## Proteome of human 22Rv1 prostate cancer cells after 48 h of PeS-9 (rows 1–193 of 1160)

PeS-9 is a glucose-conjugated 1,4-naphthoquinone that enters cancer cells through GLUT-1. It raises reactive oxygen species, disrupts mitochondria and triggers apoptosis. Castration-resistant 22Rv1 prostate cancer cells were treated with 4 µM PeS-9 or DMSO vehicle for 48 hours, and whole-cell proteins were compared.

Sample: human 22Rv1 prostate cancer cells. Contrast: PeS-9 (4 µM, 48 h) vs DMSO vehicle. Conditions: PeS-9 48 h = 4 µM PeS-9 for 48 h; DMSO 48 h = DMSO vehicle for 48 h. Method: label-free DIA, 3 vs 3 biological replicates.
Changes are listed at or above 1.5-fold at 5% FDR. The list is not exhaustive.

Of 3414 proteins tested, 598 were higher and 562 lower in “PeS-9 48 h” than in “DMSO 48 h”.

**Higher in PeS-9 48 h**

| Gene | Description | Fold change | Same direction in | q |
| --- | --- | --- | --- | --- |
| GDF15 | Growth/differentiation factor 15 | 6.9-fold | 3/3 | 8e-07 |
| S100P | Protein S100-P | 4.8-fold | 3/3 | 0.0001 |
| ANXA2 | Annexin A2 | 4.6-fold | 3/3 | 9e-06 |
| SQSTM1 | Sequestosome-1 | 3.6-fold | 3/3 | 9e-06 |
| APOE | Apolipoprotein E | 3.6-fold | 3/3 | 7e-05 |
| SAR1A | Small COPII coat GTPase SAR1A | 3.3-fold | 3/3 | 0.0002 |
| ISG15 | Ubiquitin-like protein ISG15 | 3.3-fold | 3/3 | 3e-05 |
| TXNRD1 | Thioredoxin reductase 1, cytoplasmic | 3.3-fold | 3/3 | 9e-05 |
| HS1BP3 | HCLS1-binding protein 3 | 3.3-fold | 2/2 | 0.0009 |
| ACTA2/ACTG2 | Actin, aortic smooth muscle | 3.2-fold | 3/3 | 0.0004 |
| PSMD3 | 26S proteasome non-ATPase regulatory subunit 3 | 3.2-fold | 3/3 | 0.0001 |
| TPM4 | Tropomyosin alpha-4 chain | 3.1-fold | 3/3 | 0.0002 |
| MAGEA1/MAGEA4 | Melanoma-associated antigen 1 | 3.1-fold | 3/3 | 1e-05 |
| MISP | Mitotic interactor and substrate of PLK1 | 3.1-fold | 3/3 | 3e-05 |
| ABHD14B | Putative protein-lysine deacylase ABHD14B | 3-fold | 3/3 | 0.005 |
| BLVRB | Flavin reductase (NADPH) | 3-fold | 3/3 | 2e-05 |
| MAFF | Transcription factor MafF | 3-fold | 3/3 | 0.0002 |
| ANXA1 | Annexin A1 | 2.9-fold | 3/3 | 4e-05 |
| RPL13A | Large ribosomal subunit protein uL13 | 2.8-fold | 3/3 | 4e-05 |
| RPL18 | Large ribosomal subunit protein eL18 | 2.8-fold | 3/3 | 2e-05 |
| RPA2 | Replication protein A 32 kDa subunit | 2.8-fold | 3/3 | 0.0003 |
| RPS9 | Small ribosomal subunit protein uS4 | 2.7-fold | 3/3 | 4e-05 |
| UGDH | UDP-glucose 6-dehydrogenase | 2.7-fold | 3/3 | 2e-05 |
| UGP2 | UTP--glucose-1-phosphate uridylyltransferase | 2.7-fold | 3/3 | 0.0005 |
| PRPS2/PRPS1 | Ribose-phosphate pyrophosphokinase 2 | 2.7-fold | 3/3 | 2e-05 |
| YWHAG | 14-3-3 protein gamma | 2.6-fold | 3/3 | 7e-05 |
| RPL28 | Large ribosomal subunit protein eL28 | 2.6-fold | 3/3 | 0.0004 |
| ZYX | Zyxin | 2.5-fold | 3/3 | 3e-05 |
| PSMD14 | 26S proteasome non-ATPase regulatory subunit 14 | 2.5-fold | 3/3 | 0.0001 |
| GCLM | Glutamate--cysteine ligase regulatory subunit | 2.5-fold | 3/3 | 3e-05 |
| PSMB4 | Proteasome subunit beta type-4 | 2.5-fold | 3/3 | 7e-05 |
| CSNK2A1 | Casein kinase II subunit alpha | 2.5-fold | 3/3 | 3e-05 |
| UBE2K | Ubiquitin-conjugating enzyme E2 K | 2.5-fold | 3/3 | 0.001 |
| TMED1 | Transmembrane emp24 domain-containing protein 1 | 2.4-fold | 3/3 | 0.002 |
| ASNS | Asparagine synthetase [glutamine-hydrolyzing] | 2.4-fold | 3/3 | 4e-05 |
| TWF2 | Twinfilin-2 | 2.4-fold | 3/3 | 0.04 |
| ERGIC1 | Endoplasmic reticulum-Golgi intermediate compartment protein 1 | 2.4-fold | 3/3 | 0.0003 |
| ERO1A | ERO1-like protein alpha | 2.3-fold | 3/3 | 8e-05 |
| PAFAH1B2 | Platelet-activating factor acetylhydrolase IB subunit alpha2 | 2.3-fold | 3/3 | 0.0006 |
| PNP | Purine nucleoside phosphorylase | 2.3-fold | 3/3 | 0.0004 |
| TPM3 | Tropomyosin alpha-3 chain | 2.3-fold | 3/3 | 7e-05 |
| RPS26 | Small ribosomal subunit protein eS26 | 2.3-fold | 3/3 | 7e-05 |
| PSMA3 | Proteasome subunit alpha type-3 | 2.3-fold | 3/3 | 0.0002 |
| CHP1 | Calcineurin B homologous protein 1 | 2.3-fold | 3/3 | 0.0008 |
| AKR1C3 | Aldo-keto reductase family 1 member C3 | 2.2-fold | 3/3 | 0.0001 |
| SETD7 | Histone-lysine N-methyltransferase SETD7 | 2.2-fold | 3/3 | 0.004 |
| TPT1 | Translationally-controlled tumor protein | 2.2-fold | 3/3 | 7e-05 |
| RAB1A/RAB1B | Ras-related protein Rab-1A | 2.2-fold | 3/3 | 0.0001 |
| NR2C2AP | Nuclear receptor 2C2-associated protein | 2.2-fold | 3/3 | 0.005 |
| RPL27 | Large ribosomal subunit protein eL27 | 2.2-fold | 3/3 | 0.0002 |
| IGF2BP1 | Insulin-like growth factor 2 mRNA-binding protein 1 | 2.2-fold | 3/3 | 0.002 |
| USP9X | Ubiquitin carboxyl-terminal hydrolase 9X | 2.2-fold | 3/3 | 0.004 |
| WDR1 | WD repeat-containing protein 1 | 2.2-fold | 3/3 | 6e-05 |
| KLC1/KLC2 | Kinesin light chain 1 | 2.2-fold | 3/3 | 0.001 |
| CCT4 | T-complex protein 1 subunit delta | 2.2-fold | 3/3 | 3e-05 |
| GPI | Glucose-6-phosphate isomerase | 2.2-fold | 3/3 | 9e-05 |
| NUDT21 | Cleavage and polyadenylation specificity factor subunit 5 | 2.1-fold | 3/3 | 8e-05 |
| PDCD6 | Programmed cell death protein 6 | 2.1-fold | 3/3 | 0.0002 |
| PSMD11 | 26S proteasome non-ATPase regulatory subunit 11 | 2.1-fold | 3/3 | 0.0002 |

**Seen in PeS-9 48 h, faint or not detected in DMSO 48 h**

| Symbol | Protein | Replicates detected |
| --- | --- | --- |
| HMOX1 | Heme oxygenase 1 | 3/3 |
| UBE2D3/UBE2D2 | Ubiquitin-conjugating enzyme E2 D3 | 3/3 |
| SUPT4H1 | Transcription elongation factor SPT4 | 3/3 |
| JUN | Transcription factor Jun | 3/3 |
| ANXA3 | Annexin A3 | 3/3 |
| MVD | Diphosphomevalonate decarboxylase | 3/3 |
| EIF4EBP1 | Eukaryotic translation initiation factor 4E-binding protein 1 | 3/3 |
| IAH1 | Isoamyl acetate-hydrolyzing esterase 1 homolog | 3/3 |
| UAP1L1 | UDP-N-acetylhexosamine pyrophosphorylase-like protein 1 | 3/3 |
| TMEM33 | Transmembrane protein 33 | 3/3 |
| SRXN1 | Sulfiredoxin-1 | 3/3 |
| PPP4R3B/PPP4R3A | Serine/threonine-protein phosphatase 4 regulatory subunit 3B | 3/3 |
| TNPO3 | Transportin-3 | 3/3 |
| ENO3 | Beta-enolase | 3/3 |
| TMEM11 | Transmembrane protein 11, mitochondrial | 3/3 |
| MAP2K1 | Dual specificity mitogen-activated protein kinase kinase 1 | 3/3 |
| DCTN3 | Dynactin subunit 3 | 3/3 |
| SLC25A25 | Mitochondrial adenyl nucleotide antiporter SLC25A25 | 3/3 |
| LGALS8 | Galectin-8 | 3/3 |
| ATXN10 | Ataxin-10 | 3/3 |
| BDH2 | Dehydrogenase/reductase SDR family member 6 | 3/3 |
| TCEAL5/TCEAL6/TCEAL3 | Transcription elongation factor A protein-like 5 | 3/3 |
| HEBP2 | Heme-binding protein 2 | 3/3 |
| GMPPA | Mannose-1-phosphate guanylyltransferase regulatory subunit alpha | 3/3 |
| PAPSS2 | Bifunctional 3'-phosphoadenosine 5'-phosphosulfate synthase 2 | 3/3 |
| NELFB | Negative elongation factor B | 3/3 |
| PLA2G4A | Cytosolic phospholipase A2 | 3/3 |
| PSMD5 | 26S proteasome non-ATPase regulatory subunit 5 | 3/3 |
| PDCD10 | Programmed cell death protein 10 | 3/3 |
| IGF2BP2 | Insulin-like growth factor 2 mRNA-binding protein 2 | 3/3 |
| PPP2R2A | Serine/threonine-protein phosphatase 2A 55 kDa regulatory subunit B alpha isoform | 3/3 |
| SH3BGRL | Adapter SH3BGRL | 3/3 |
| RHOB | Rho-related GTP-binding protein RhoB | 3/3 |
| PANK4 | 4'-phosphopantetheine phosphatase | 3/3 |
| EIF4E2 | Eukaryotic translation initiation factor 4E type 2 | 3/3 |
| MYDGF | Myeloid-derived growth factor | 3/3 |
| VPS29 | Vacuolar protein sorting-associated protein 29 | 3/3 |
| KCTD12 | BTB/POZ domain-containing protein KCTD12 | 3/3 |
| HLA-A | HLA class I histocompatibility antigen, A alpha chain | 3/3 |
| NRDC | Nardilysin | 3/3 |
| RPL35 | Large ribosomal subunit protein uL29 | 3/3 |
| LPGAT1 | Acyl-CoA:lysophosphatidylglycerol acyltransferase 1 | 3/3 |
| RIDA | 2-iminobutanoate/2-iminopropanoate deaminase | 3/3 |
| ELMOD2 | ELMO domain-containing protein 2 | 3/3 |
| POLR2L | DNA-directed RNA polymerases I, II, and III subunit RPABC5 | 3/3 |
| NDUFB3 | NADH dehydrogenase [ubiquinone] 1 beta subcomplex subunit 3 | 3/3 |
| GGA1 | ADP-ribosylation factor-binding protein GGA1 | 3/3 |
| VPS25 | Vacuolar protein-sorting-associated protein 25 | 3/3 |
| AVEN | Cell death regulator Aven | 3/3 |
| PEX11B | Peroxisomal membrane protein 11B | 3/3 |
| STBD1 | Starch-binding domain-containing protein 1 | 3/3 |
| BTN2A1 | Butyrophilin subfamily 2 member A1 | 3/3 |
| APOL2 | Apolipoprotein L2 | 3/3 |
| PTPA | Serine/threonine-protein phosphatase 2A activator | 3/3 |
| MYO1E | Unconventional myosin-Ie | 3/3 |
| ANKZF1 | tRNA endonuclease ANKZF1 | 3/3 |
| RALB | Ras-related protein Ral-B | 3/3 |
| OPLAH | 5-oxoprolinase | 3/3 |
| LIN54 | Protein lin-54 homolog | 3/3 |
| AP1G1 | AP-1 complex subunit gamma-1 | 3/3 |

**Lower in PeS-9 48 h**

| Symbol | Protein | Fold change | Same direction in | q |
| --- | --- | --- | --- | --- |
| FAM219B | Protein FAM219B | 11-fold | 3/3 | 0.003 |
| ANAPC1 | Anaphase-promoting complex subunit 1 | 7.4-fold | 2/2 | 6e-05 |
| PCLAF | PCNA-associated factor | 5.7-fold | 2/2 | 7e-05 |
| CEP131 | Centrosomal protein of 131 kDa | 5.3-fold | 2/2 | 4e-05 |
| MRPS30 | Large ribosomal subunit protein mL65 | 5.3-fold | 2/2 | 3e-05 |
| FADS1 | Acyl-CoA (8-3)-desaturase | 5-fold | 2/2 | 0.0002 |
| RNF169 | E3 ubiquitin-protein ligase RNF169 | 4.8-fold | 2/2 | 0.0001 |
| EEF1E1 | Eukaryotic translation elongation factor 1 epsilon-1 | 4.8-fold | 3/3 | 0.0004 |
| BCOR | BCL-6 corepressor | 4.7-fold | 3/3 | 2e-05 |
| BLM | RecQ-like DNA helicase BLM | 4.7-fold | 2/2 | 0.001 |
| SMAD1 | Mothers against decapentaplegic homolog 1 | 4.5-fold | 2/2 | 0.01 |
| HLTF | Helicase-like transcription factor | 4.5-fold | 3/3 | 9e-06 |
| STAG1 | Cohesin subunit SA-1 | 4.3-fold | 3/3 | 5e-05 |
| MRPS18A | Large ribosomal subunit protein mL66 | 3.7-fold | 3/3 | 1e-05 |
| HAT1 | Histone acetyltransferase type B catalytic subunit | 3.7-fold | 2/2 | 0.02 |
| MTCL2 | Microtubule cross-linking factor 2 | 3.7-fold | 3/3 | 0.0004 |
| ADD1 | Alpha-adducin | 3.7-fold | 2/2 | 9e-05 |
| PUM2 | Pumilio homolog 2 | 3.6-fold | 3/3 | 7e-05 |
| IGFBP2 | Insulin-like growth factor-binding protein 2 | 3.5-fold | 3/3 | 1e-05 |
| SAMD1 | Sterile alpha motif domain-containing protein 1 | 3.4-fold | 3/3 | 2e-05 |
| FOXRED1 | FAD-dependent oxidoreductase domain-containing protein 1 | 3.4-fold | 2/2 | 3e-05 |
| GTSE1 | G2 and S phase-expressed protein 1 | 3.4-fold | 2/2 | 7e-05 |
| CHDH | Choline dehydrogenase, mitochondrial | 3.4-fold | 3/3 | 4e-05 |
| DDR1 | Epithelial discoidin domain-containing receptor 1 | 3.4-fold | 2/2 | 0.0004 |
| ICAM5 | Intercellular adhesion molecule 5 | 3.4-fold | 3/3 | 4e-05 |
| H2AC21 | Histone H2A type 2-B | 3.3-fold | 3/3 | 0.0001 |
| BOD1L1 | Biorientation of chromosomes in cell division protein 1-like 1 | 3.3-fold | 2/2 | 0.006 |
| POLD3 | DNA polymerase delta subunit 3 | 3.1-fold | 3/3 | 9e-05 |
| SELENOO | Protein adenylyltransferase SelO, mitochondrial | 3.1-fold | 3/3 | 6e-05 |
| P4HTM | Transmembrane prolyl 4-hydroxylase | 3.1-fold | 3/3 | 5e-05 |
| NMU | Neuromedin-U | 3.1-fold | 3/3 | 4e-05 |
| ATAD2 | ATPase family AAA domain-containing protein 2 | 3.1-fold | 3/3 | 2e-05 |
| CENPF | Centromere protein F | 3-fold | 3/3 | 0.0001 |
| AURKB | Aurora kinase B | 3-fold | 3/3 | 5e-05 |
| NDUFB6 | NADH dehydrogenase [ubiquinone] 1 beta subcomplex subunit 6 | 2.9-fold | 3/3 | 7e-05 |
| ENDOG | Endonuclease G, mitochondrial | 2.9-fold | 3/3 | 6e-05 |
| MRPL34 | Large ribosomal subunit protein bL34m | 2.9-fold | 3/3 | 5e-05 |
| ZMYM3 | Zinc finger MYM-type protein 3 | 2.8-fold | 3/3 | 0.0002 |
| ENSA/ARPP19 | Alpha-endosulfine | 2.8-fold | 3/3 | 6e-05 |
| CHCHD5 | Coiled-coil-helix-coiled-coil-helix domain-containing protein 5 | 2.8-fold | 3/3 | 0.0006 |
| AARS2 | Alanine--tRNA ligase, mitochondrial | 2.8-fold | 3/3 | 2e-05 |
| METTL15 | 12S rRNA N(4)-cytidine methyltransferase METTL15 | 2.8-fold | 3/3 | 0.0004 |
| BRIX1 | Ribosome biogenesis protein BRX1 homolog | 2.8-fold | 3/3 | 0.0008 |
| PLEKHA7 | Pleckstrin homology domain-containing family A member 7 | 2.8-fold | 3/3 | 8e-05 |
| NSD2 | Histone-lysine N-methyltransferase NSD2 | 2.8-fold | 3/3 | 7e-05 |
| BRD8 | Bromodomain-containing protein 8 | 2.7-fold | 3/3 | 0.001 |
| ATP1A3 | Sodium/potassium-transporting ATPase subunit alpha-3 | 2.7-fold | 2/2 | 0.004 |
| ERAL1 | GTPase Era, mitochondrial | 2.7-fold | 3/3 | 8e-05 |
| BUD13 | BUD13 homolog | 2.7-fold | 2/2 | 0.004 |
| KIAA1143 | Uncharacterized protein KIAA1143 | 2.7-fold | 3/3 | 5e-05 |
| POLR3B | DNA-directed RNA polymerase III subunit RPC2 | 2.7-fold | 2/2 | 0.02 |
| NCOR2 | Nuclear receptor corepressor 2 | 2.7-fold | 3/3 | 8e-05 |
| TASOR2 | Protein TASOR 2 | 2.7-fold | 3/3 | 8e-05 |
| PKP2 | Plakophilin-2 | 2.7-fold | 3/3 | 4e-05 |
| TMEM9 | Proton-transporting V-type ATPase complex assembly regulator TMEM9 | 2.7-fold | 3/3 | 6e-05 |
| TARS2 | Threonine--tRNA ligase, mitochondrial | 2.7-fold | 3/3 | 0.0001 |
| FDX1 | Adrenodoxin, mitochondrial | 2.7-fold | 3/3 | 0.0001 |
| CIRBP | Cold-inducible RNA-binding protein | 2.7-fold | 3/3 | 7e-05 |
| PCM1 | Pericentriolar material 1 protein | 2.7-fold | 3/3 | 3e-05 |

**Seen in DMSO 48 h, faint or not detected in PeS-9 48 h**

| Gene | Protein name | Replicates detected |
| --- | --- | --- |
| ZMYM4 | Zinc finger MYM-type protein 4 | 3/3 |
| SERF2 | Small EDRK-rich factor 2 | 3/3 |
| TMEM123 | Porimin | 3/3 |
| CISD3 | CDGSH iron-sulfur domain-containing protein 3, mitochondrial | 3/3 |
| CDCA8 | Borealin | 3/3 |
| AARSD1 | Alanyl-tRNA editing protein Aarsd1 | 3/3 |
| APLN | Apelin | 3/3 |
| MCM10 | Protein MCM10 homolog | 3/3 |
| SPEN | Msx2-interacting protein | 3/3 |
| SAPCD2 | Suppressor APC domain-containing protein 2 | 3/3 |
| FAT1 | Protocadherin Fat 1 | 3/3 |
| ADO | 2-aminoethanethiol dioxygenase | 3/3 |
| CENPT | Centromere protein T | 3/3 |
| MGA | MAX gene-associated protein | 3/3 |
| PKMYT1 | Membrane-associated tyrosine- and threonine-specific cdc2-inhibitory kinase | 3/3 |

Antioxidant and stress proteins rise: TXNRD1, SQSTM1 and GDF15 increase several-fold, and HMOX1 and SRXN1 are detected only in treated cells. Proliferation and DNA replication proteins such as PCLAF, GTSE1, POLD3 and BLM fall, and CDCA8 and MCM10 were not detected after treatment. By this time the drug is killing the cells, so many changes likely reflect stress, arrested growth and apoptosis, not direct drug targets.